# 5572365 (40S ribosomal protein S18) in Aedes aegypti

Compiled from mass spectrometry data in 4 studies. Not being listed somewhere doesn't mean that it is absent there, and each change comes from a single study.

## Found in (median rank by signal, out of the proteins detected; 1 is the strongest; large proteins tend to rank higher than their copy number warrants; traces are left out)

• midgut; #69 of 2900 (1 study)
• Aag-2 cells (Aedes aegypti with Chikungunya virus); #48 of 1300 (1 study)
• Aag-2 cells; #53 of 1400 (1 study)
• larva; #89 of 860 (1 study)
• embryo (Aedes aegypti with Wolbachia pipientis); #180 of 1000 (1 study)
• testis (Aedes aegypti with Wolbachia pipientis); #310 of 2400 (1 study)
• adult female; #160 of 450 (1 study)